== Neurospora crassa N-acetyltransferase domain-containing protein (NCU00633) [Q7SI19] ==

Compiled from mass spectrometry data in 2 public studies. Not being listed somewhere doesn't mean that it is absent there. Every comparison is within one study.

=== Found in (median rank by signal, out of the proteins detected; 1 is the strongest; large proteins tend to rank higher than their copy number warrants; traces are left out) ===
  mycelium  no. 980 of 3600 (1 study)
  conidia  no. 1600 of 3600 (1 study)
  cultured cells  no. 1900 of 3600 (1 study)